## Nek7, Serine/threonine-protein kinase Nek7 in Mus musculus

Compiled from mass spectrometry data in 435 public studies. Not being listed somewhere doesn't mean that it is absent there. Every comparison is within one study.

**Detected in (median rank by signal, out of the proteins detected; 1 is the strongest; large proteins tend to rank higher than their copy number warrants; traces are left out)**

cortical cultures (Mus musculus with Human alphaherpesvirus 1) | #610 of 4100 (1 study)
pericytes | #830 of 5000 (1 study)
calvarial osteoblasts | #860 of 4800 (1 study)
C2C12 cells | #1000 of 6100 (2 studies, 970 to 1000)
cultured microglia | #1100 of 7000 (1 study)
peripheral nerve | #740 of 2900 (1 study)
lens fiber cells | #660 of 2300 (1 study)
microglia | #1100 of 6000 (9 studies, middle half 740 to 1800)
thoracic aorta | #1400 of 7900 (1 study)
quadriceps muscle | #890 of 3100 (3 studies, 630 to 1200)
B cells | #1300 of 6000 (3 studies, 1100 to 3300)
CD4+ T cells | #1400 of 7100 (7 studies, 1200 to 2200)
lymph node T cells | #1400 of 7000 (1 study)
E0771 cells | #1400 of 6000 (1 study)
γδT17 cells | #1500 of 6100 (1 study)
kidney glomerulus | #1800 of 8800 (1 study)
bone marrow-derived macrophages | #1500 of 6100 (9 studies, middle half 1200 to 2000)
sciatic nerve | #1500 of 5500 (6 studies, 720 to 2000)
gastrocnemius muscle | #1200 of 3400 (5 studies, 1000 to 1400)
podocytes | #1800 of 7400 (1 study)
preosteoclasts | #1500 of 5600 (1 study)
nucleus pulposus | #1400 of 4300 (1 study)
tenocytes | #1700 of 6200 (1 study)
liver sinusoidal endothelial cells | #1700 of 6500 (1 study)
spleen B cells | #1600 of 5900 (2 studies, 1400 to 1900)
spinal cord macrophages | #2000 of 8400 (1 study)
ML-1 cells | #1900 of 7000 (1 study)
MPC3 cells | #1100 of 2500 (1 study)
tibialis anterior muscle | #1000 of 2000 (3 studies, 240 to 1100)
activated B cells | #2000 of 7800 (2 studies, 1200 to 2800)
LLC cells | #1700 of 5500 (1 study)
gastric epithelial cells | #1500 of 4400 (1 study)
skin fibroblasts | #1700 of 5400 (1 study)
NIH-3T3 cells | #1700 of 5300 (6 studies, 980 to 3600)
glomerular endothelial cells | #1500 of 4000 (1 study)
activated splenocytes | #1600 of 5000 (1 study)
splenic red pulp macrophages | #1900 of 6400 (1 study)
dorsal root ganglion | #2100 of 7900 (3 studies, 2000 to 2100)
peritoneal macrophages | #1900 of 6800 (1 study)
muscle | #1400 of 3500 (1 study)
B16 cells | #1800 of 5600 (1 study)
Hoxb8-derived macrophages | #1700 of 5100 (2 studies, 1600 to 1800)
spleen | #2000 of 7000 (10 studies, middle half 1900 to 2300)
AML12 cells | #1500 of 4100 (3 studies, 1300 to 2000)
skeletal muscle | #1400 of 3300 (15 studies, middle half 970 to 1900)
visceral adipose tissue | #2300 of 8700 (1 study)
spleen T cells | #1400 of 3300 (1 study)
marginal zone B cells | #1800 of 4900 (1 study)
splenic marginal zone B cells | #1800 of 4900 (1 study)
brain endothelial cells | #2000 of 6400 (2 studies, 2000 to 2100)
MIN6 cells | #2400 of 8300 (1 study)
primary myoblasts | #2000 of 6000 (1 study)
Th2 cells | #2200 of 7200 (2 studies, 1600 to 2800)
soleus muscle | #1800 of 4800 (5 studies, 1500 to 2000)
embryonic fibroblasts | #2100 of 6400 (21 studies, middle half 1700 to 2500)
mast cells | #2100 of 6600 (1 study)
triceps brachii muscle | #1200 of 2000 (1 study)
cortical thymic epithelial cells | #1400 of 2900 (1 study)
cancer-associated fibroblasts | #2000 of 5500 (1 study)
lung fibroblasts | #2200 of 7100 (1 study)
C2C12 myotubes | #1600 of 3700 (4 studies, 980 to 3400)
thymus | #2400 of 7800 (3 studies, 1500 to 2600)
glomeruli | #2700 of 9700 (1 study)
natural killer cells | #1800 of 4600 (2 studies, 1400 to 2300)
spermatocytes | #2300 of 7000 (1 study)
cytotoxic T cells | #2200 of 6600 (5 studies, 1900 to 2500)
bEnd.3 cells | #2000 of 5300 (2 studies, 1700 to 2400)
frontal cortex | #2000 of 5400 (2 studies, 1600 to 2500)
hepatocytes | #2400 of 7600 (3 studies, 2200 to 3800)
lens | #1500 of 3100 (2 studies, 1100 to 2000)
CD8+ T cells | #2300 of 6600 (13 studies, middle half 1900 to 2400)
lung | #2200 of 6300 (14 studies, middle half 2000 to 2700)
small cell lung cancer cells | #2100 of 5700 (1 study)
stomach | #2500 of 7700 (3 studies, 2100 to 2800)
lung tumor | #2100 of 5500 (1 study)
macrophages | #2100 of 5500 (2 studies, 1900 to 2300)
MutuDC cells | #2300 of 6400 (1 study)
spinal cord neural stem cells | #2100 of 5400 (1 study)
inhibitory forebrain neurons | #1800 of 3800 (1 study)
cardiomyocytes | #2200 of 5800 (2 studies, 1700 to 2700)
CT26 cells | #1300 of 2100 (1 study)
induced regulatory T cells | #1800 of 3800 (1 study)
granulosa cells | #1700 of 3200 (1 study)
subcutaneous adipose tissue | #2300 of 6200 (2 studies, 2300 to 2400)
CLU177 cells | #1900 of 4100 (1 study)
kidney | #2300 of 5900 (16 studies, middle half 2100 to 3100)
heart left ventricle | #2200 of 5000 (3 studies, 1900 to 2400)
aorta | #2000 of 4400 (3 studies, 1300 to 2400)
cardiac endothelial cells | #1400 of 2100 (1 study)
blood basophils | #1900 of 3700 (1 study)
right atrium | #2300 of 5500 (2 studies, 2000 to 2600)
rectus femoris muscle | #1600 of 2700 (1 study)
bone marrow pro/pre-B cells | #2000 of 4200 (1 study)
glomerulus | #2300 of 5300 (2 studies, 1900 to 2600)
gonadal white adipocytes | #2700 of 7600 (1 study)
cortex | #2600 of 6700 (1 study)
T-cell blasts | #2000 of 4100 (1 study)
colon | #2500 of 6100 (6 studies, 1800 to 4500)
left ventricle | #2200 of 4800 (5 studies, 1300 to 2800)
left atrium | #2300 of 5300 (2 studies, 2100 to 2600)
mIMCD-3 cells | #2300 of 5100 (2 studies, 1600 to 3000)
mini-oocytes | #2500 of 6000 (1 study)
kidney tubules | #2500 of 6100 (2 studies, 2500 to 2600)
somites | #2800 of 7500 (1 study)
T cells | #2600 of 6100 (3 studies, 1700 to 2800)
fibroblasts | #2600 of 6400 (2 studies, 2400 to 2800)
right ventricle | #2300 of 4800 (4 studies, 1200 to 2700)
anterior presomitic mesoderm | #2900 of 7500 (1 study)
iKras PDAC cells | #2400 of 5100 (1 study)
3T3-L1 adipocytes | #1800 of 3000 (1 study)
heart | #2200 of 4300 (18 studies, middle half 2000 to 2600)
bone marrow | #2900 of 7600 (2 studies, 2700 to 3100)
bone marrow monocytes | #2100 of 4100 (1 study)
lung neutrophils | #2200 of 4200 (1 study)
mesangial cells | #2000 of 3500 (1 study)
forebrain | #2900 of 7600 (1 study)
blood myeloid cells | #2600 of 6000 (1 study)
IMG microglial cells | #3000 of 7700 (2 studies, 2700 to 3300)
epididymal white adipose tissue | #2700 of 6200 (3 studies, 2000 to 2700)
alveolar type 2 cells | #2100 of 3700 (1 study)
neural retina | #2700 of 6200 (2 studies, 2200 to 3200)
cardiac outflow tract | #2700 of 6200 (1 study)
pancreatic cancer cells | #2900 of 7100 (1 study)
ovary | #2900 of 6900 (2 studies)
J774A.1 cells | #2700 of 5900 (1 study)
embryo head | #3000 of 7400 (1 study)
mammary tumor cells | #1800 of 2700 (1 study)
striatum | #2800 of 6500 (3 studies, 2100 to 5000)
B16-F10 cells | #3000 of 7400 (1 study)
immortalized macrophages | #2500 of 4900 (1 study)
midbrain | #2500 of 5100 (1 study)
colon epithelial cells | #3000 of 7300 (2 studies, 2200 to 3900)
bone marrow inflammatory monocytes | #2900 of 6700 (1 study)
Ba/F3 cells | #2600 of 5300 (2 studies, 2400 to 2800)
Hepa 1-6 cells | #2800 of 6100 (2 studies, 2700 to 3000)
posterior presomitic mesoderm | #3100 of 7400 (1 study)
cerebellum | #3000 of 6700 (4 studies, 2100 to 4100)
lung adenocarcinoma cells | #2800 of 5500 (1 study)
kidney medullary cells | #2400 of 4200 (1 study)
liver | #2800 of 5700 (48 studies, middle half 2400 to 3200)
Th17 cells | #2900 of 6000 (1 study)
brown adipose tissue | #2700 of 5300 (6 studies, 2300 to 3400)
spermatogonia | #3200 of 7300 (1 study)
muscle stem cells | #2900 of 5900 (2 studies, 2800 to 2900)
pancreatic islets | #3200 of 7200 (4 studies, 2900 to 4600)
thalamus | #3500 of 8800 (1 study)
cortical GFP-negative cells | #2400 of 3900 (2 studies, 2000 to 2800)
subcutaneous white adipose tissue | #3000 of 6100 (3 studies, 2700 to 3400)
peritoneal exudate cells | #2600 of 4700 (1 study)
cortical astrocytes | #3100 of 6500 (1 study)
naive CD8+ T cells | #2600 of 4700 (2 studies, 2500 to 2800)
RAW264.7 cells | #2800 of 5300 (3 studies, 2700 to 3100)
naive CD4+ T cells | #2400 of 3800 (3 studies, 1800 to 2800)
immortalized bone marrow-derived macrophages | #2600 of 4400 (5 studies, 2000 to 2900)
paw skin | #3300 of 6900 (2 studies, 2600 to 4000)
intestine | #3100 of 6200 (2 studies, 2900 to 3300)
blood progenitor cells | #3600 of 8300 (1 study)
gonadal adipose tissue | #3200 of 6400 (1 study)
large intestine | #3400 of 7300 (1 study)
hippocampus | #3100 of 6000 (16 studies, middle half 2500 to 3900)
calvaria | #2700 of 4600 (1 study)
LM3 cells | #3000 of 5800 (1 study)
cortical cultures | #2600 of 4200 (1 study)
liver-recruited macrophages | #2700 of 4600 (1 study)
forepaw | #2400 of 3500 (1 study)
NCU10K cells | #2400 of 3600 (1 study)
astrocytes | #3300 of 6800 (2 studies, 3000 to 3700)
MEF cells | #2900 of 5100 (1 study)
reprogrammed hepatocytes | #2500 of 3800 (1 study)
alveolar macrophages | #2600 of 4000 (1 study)
cecum | #2700 of 4200 (1 study)
Pfa1 cells | #2600 of 4100 (1 study)
BMA3.1A7 cells | #3100 of 5500 (1 study)
pancreas | #3600 of 7400 (2 studies, 3400 to 3800)
retina | #3300 of 6100 (5 studies, 1900 to 3800)
BV-2 cells | #3300 of 6200 (3 studies, 3200 to 4200)
neural stem cells | #3500 of 6500 (2 studies, 2700 to 4200)
hippocampal neurons | #3700 of 7300 (2 studies, 3100 to 4200)
bone marrow neutrophils | #2800 of 4100 (2 studies, 2700 to 2800)
liver endothelial cells | #2800 of 4100 (1 study)
hematopoietic progenitor cells | #3500 of 6600 (1 study)
N9 microglia | #3500 of 6300 (1 study)
cortical neurons | #4000 of 8600 (1 study)
colon (Mus musculus with Citrobacter rodentium) | #3000 of 4700 (1 study)
MH22a cells | #3500 of 6300 (1 study)
embryonic stem cells | #3600 of 6800 (6 studies, 2500 to 4800)
forearm bone | #3500 of 6400 (1 study)
Hoxb8 progenitor cells | #3000 of 4800 (1 study)
adipose tissue | #3700 of 6500 (1 study)
diaphragm | #3600 of 6100 (1 study)
peritoneal mast cells | #3100 of 4700 (1 study)
brain | #3800 of 6700 (19 studies, middle half 3300 to 4200)
AML cells | #3500 of 5600 (1 study)
embryo | #3600 of 5700 (1 study)
prefrontal cortex | #3900 of 6400 (1 study)
neocortex | #3500 of 5100 (1 study)
cerebral cortex | #4100 of 7000 (4 studies, 3700 to 5000)
hypothalamus | #4000 of 6700 (4 studies, 3400 to 4700)
NSC-34 cells | #3900 of 6300 (1 study)
distal colon | #3900 of 6000 (1 study)
pelvis | #3900 of 6100 (1 study)
head | #3800 of 5800 (1 study)
femur | #4100 of 6200 (1 study)
proximal colon | #4100 of 5900 (1 study)
hepatoma cells | #5000 of 8600 (1 study)
pluripotent stem cells | #4900 of 7000 (1 study)
hippocampal graft (Homo sapiens with Mus musculus) | #5300 of 7600 (1 study)
primary neurons | #5900 of 9200 (1 study)
testis | #5800 of 8400 (3 studies, 3900 to 6300)

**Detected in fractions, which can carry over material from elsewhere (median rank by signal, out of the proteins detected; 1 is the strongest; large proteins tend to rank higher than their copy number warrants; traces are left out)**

C2C12 cells, cytoplasm | #960 of 6900 (1 study)
brain and spinal cord, myelin | #780 of 4400 (1 study)
gastrocnemius muscle, soluble fraction | #1100 of 4300 (1 study)
bone marrow, cytoplasm | #1700 of 7300 (1 study)
brain microvessels, microvascular fragments | #2100 of 9100 (1 study)

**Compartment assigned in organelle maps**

cytoplasm | liver

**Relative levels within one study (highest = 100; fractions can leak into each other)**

glomerular endothelial cells 100, mesangial cells 49, podocytes 33
spleen 100, thymus 81, lung 34
microglia 100, cultured microglia 54, BV-2 cells 7
lung 100, skeletal muscle 85, spleen 82, stomach 82, down to small intestine 32
sciatic nerve 100, dorsal root ganglion 60, dorsal spinal cord 33, paw skin 21
fractions of neural stem cells: cytosol 100, whole 75, nucleus 29
fractions of 4T1 cells: blebbisomes 100, small extracellular vesicles 96, large extracellular vesicles 81, motile vesicles 73, down to 2800 g pellet 44

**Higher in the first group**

brain of C57BL/6J mice; 4 weeks vs 1 week of age: 1.6-fold (n=9)
interscapular brown adipose tissue of mice; high-fat diet vs normal chow diet: 1.3-fold (n=4)
corpus callosum of mice; lysolecithin lesion at 7 dpi vs no injection: 1.6-fold (n=4)
corpus callosum of mice; lysolecithin lesion at 14 dpi vs no injection: 1.6-fold (n=5)
kidney of adult male C57BL/6 mice; sepsis-associated acute kidney injury vs sepsis without kidney injury, both 24 h after LPS: 1.5-fold (n=6)
cultured primary mouse mast cells; IgE and IL-33 vs untreated: 1.8-fold (n=4)
cultured primary mouse mast cells; IL-4 and IL-33 vs untreated: 1.6-fold (n=4)
cultured primary mouse mast cells; IgE, IL-4 and IL-33 vs untreated: 1.6-fold (n=4)
oocyte-like cells (mini-oocytes) induced in culture from mouse embryonic stem cells vs fully grown oocytes collected from ovaries of mice; 4F mini-oocytes (day 21) vs in vivo fully grown oocytes: 3.8-fold (n=3)
oocyte-like cells (mini-oocytes) induced in culture from mouse embryonic stem cells vs fully grown oocytes collected from ovaries of mice; 8F mini-oocytes (day 21) vs in vivo fully grown oocytes: 3.6-fold (n=3)
spleen of C57BL/6J mice; 4 weeks vs 1 week of age: 1.8-fold (n=10)
testes of adult mice; Mov10l1 conditional knockout vs littermate control: 6.4-fold (n=5)

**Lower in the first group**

primary B cells from mouse lymph nodes, activated in culture; LPS + IL-4 stimulation vs naive: 2.4-fold (n=3)
CD19+ B cells sorted from lymph nodes of adult C57BL/6 mice; LPS and IL-4 (24 h) vs naive: 1.6-fold (n=3)
B cells purified from lymph nodes of adult C57BL/6 mice; anti-CD40 + IL-4 (40 h) vs naive: 1.8-fold (n=3)
B cells purified from lymph nodes of adult C57BL/6 mice; anti-IgM + anti-CD40 + IL-4 (40 h) vs naive: 1.5-fold (n=3)
EpCAM+ colonic epithelial cells sorted from distal colon of C57BL/6 mice; wild-type C. rodentium-attached cells (6 dpi) vs uninfected: 1.6-fold (n=3)
EpCAM+ colonic epithelial cells sorted from distal colon of C57BL/6 mice; CRM12 C. rodentium-attached cells (6 dpi) vs uninfected: 1.7-fold (n=3)
cultured mouse cells with mutant ZNG1 vs cultured mouse cells with wild-type ZNG1; ZNG1 mutant vs wild type, both with Beng50: 1.5-fold (n=4)
ZFP143-FKBP knock-in E14 mouse embryonic stem cells; dTAG-V1 (24 h) vs DMSO: 1.9-fold (n=4)
gastrocnemius muscle of adult male mice; COX10 knockout vs wild type: 2.2-fold (n=3)
intestinal epithelial cells isolated from the colon of mice; wild-type Citrobacter rodentium infection vs uninfected: 1.4-fold (n=2)
allograft tumors of mouse melanoma cells grown in C57BL/6 mice; Ndufs4 knockout vs non-targeting control: 1.4-fold (n=4)
mouse NIH-3T3 fibroblasts; valinomycin vs vehicle: 3.3-fold (n=3)
triceps muscle of mice; exercise training vs sedentary: 1.7-fold (n=5)

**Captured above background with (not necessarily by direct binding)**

anti-FLAG pull-downs from Atg7 knockout mouse embryonic fibroblasts; ATG7(1) pull-down vs empty vector pull-down: quantified only in ATG7(1) bait (n=3)

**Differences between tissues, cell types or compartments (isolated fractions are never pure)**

Mus musculus; isolated brain endothelial cells vs full brain tissue: 2.4-fold higher (n=4)
Mus musculus; dorsal spinal cord vs dorsal root ganglia: 1.8-fold lower (n=6)
Mus musculus; kidney vs brain: 1.6-fold higher (n=2)
Mus musculus; liver vs brain: 1.6-fold higher (n=2)
Mus musculus; mesangial cells vs endothelial cells: 2-fold lower (n=5)
mouse neural stem cells; nucleus vs whole cell input: 2.6-fold lower (n=4)
mouse neural stem cells; nucleus vs cytosol: 3.5-fold lower (n=4)
Mus musculus; podocytes vs endothelial cells: 3-fold lower (n=5)

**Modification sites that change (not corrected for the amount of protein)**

S188 phosphorylation (Q9ES74): mouse Ba/F3 pro-B cells expressing JAK2; EPO vs untreated, wild-type JAK2: 1.9-fold higher (n=4)
S188 phosphorylation (Q9ES74): mouse Ba/F3 pro-B cells expressing JAK2; ruxolitinib and EPO vs EPO alone, wild-type JAK2: quantified only in WT EPO (n=4)
S195 phosphorylation (Q9ES74): mouse Ba/F3 pro-B cells expressing JAK2; JAK2 V617F vs wild-type JAK2, both untreated: quantified only in V617F untreated (n=4)
S195 phosphorylation (Q9ES74): mouse Ba/F3 pro-B cells expressing JAK2; EPO vs untreated, wild-type JAK2: quantified only in WT EPO (n=4)
S195 phosphorylation (Q9ES74): mouse Ba/F3 pro-B cells expressing JAK2 V617F; Ybx1 shRNA knockdown vs non-targeting shRNA: 2.8-fold higher (n=4)
S195 phosphorylation (UID110616): mouse IB10 embryonic stem cells; 0.1 Gy X-rays vs unirradiated, 0.5 h after irradiation: 2.1-fold lower (n=6)
T190 phosphorylation (Q9ES74): mouse Ba/F3 pro-B cells expressing JAK2; ruxolitinib and EPO vs EPO alone, wild-type JAK2: quantified only in WT EPO (n=4)
T191 phosphorylation (Q9ES74): mouse Ba/F3 pro-B cells expressing JAK2 V617F; Ybx1 shRNA knockdown vs non-targeting shRNA: 3.6-fold higher (n=4)